Title: Rattus norvegicus Ilkap (Integrin-linked kinase-associated serine/threonine phosphatase 2C) [Q9Z1Z6]

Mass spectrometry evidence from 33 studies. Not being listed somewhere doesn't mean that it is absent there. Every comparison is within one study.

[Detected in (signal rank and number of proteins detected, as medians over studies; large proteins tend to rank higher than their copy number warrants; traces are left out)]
• PC12 cells — rank 1100 of 2900 (2 studies, 1000 to 1200)
• heart primordium — rank 2400 of 7200 (1 study)
• primitive heart tube — rank 2400 of 7100 (1 study)
• neurointermediate lobe of pituitary — rank 2700 of 7400 (2 studies, 2400 to 3000)
• spleen — rank 1600 of 2600 (1 study)
• R28 cells — rank 2100 of 4200 (1 study)
• thymus — rank 2000 of 3800 (1 study)
• cerebellum molecular layer — rank 2400 of 5100 (1 study)
• testis — rank 1800 of 2800 (1 study)
• astrocytes — rank 2100 of 3700 (1 study)
• INS-1 832/13 cells — rank 2100 of 3200 (1 study)
• cultured neuronal cells — rank 3000 of 6300 (1 study)
• INS-1E cells — rank 3800 of 10000 (1 study)
• frontal cortex — rank 2700 of 4800 (1 study)
• RCS cells — rank 2300 of 3400 (1 study)
• cortical neurons — rank 2700 of 4700 (1 study)
• lateral septum — rank 2500 of 3800 (1 study)
• heart — rank 3100 of 5500 (2 studies, 1900 to 4400)
• prostate — rank 2700 of 3900 (1 study)
• cardiomyocytes — rank 2800 of 4000 (1 study)
• cerebellar white matter — rank 3100 of 4900 (1 study)
• NR8383 cells — rank 3500 of 6000 (1 study)
• liver — rank 3600 of 5900 (2 studies, 2200 to 5000)
• left atrium — rank 3600 of 5600 (1 study)
• right atrium — rank 3600 of 5700 (1 study)
• left ventricle — rank 3700 of 5400 (1 study)
• right ventricle — rank 3700 of 5300 (1 study)
• bone marrow mesenchymal stromal cells — rank 4300 of 7300 (1 study)
• hippocampus — rank 4700 of 8500 (2 studies, 4000 to 5400)
• spinal cord — rank 4000 of 6000 (2 studies, 3100 to 4900)
• kidney tubules — rank 4100 of 5900 (1 study)

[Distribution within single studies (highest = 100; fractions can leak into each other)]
• fractions of INS-1E cells: cytoplasm 100, whole 73, membranes 53, nucleus 9

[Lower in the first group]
• angiotumoroid (tumor cells plus microvascular fragments) vs microvascular fragment spheroid — angiotumoroids of primary rat breast tumor cells co-cultured with adipose-derived microvascular fragments in low-attachment culture vs spheroids of rat adipose-derived microvascular fragments grown in low-attachment culture — 1.5-fold (n=4)
• ATG5 knockout vs wild type — rat PC12 cells (total cell lysate) — 1.5-fold (n=3)

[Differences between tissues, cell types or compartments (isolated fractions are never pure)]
• membrane fraction vs total lysate — Rattus norvegicus INS-1E cells — 1.7-fold lower (n=3)
• nucleus vs total lysate — Rattus norvegicus INS-1E cells — 8.2-fold lower (n=3)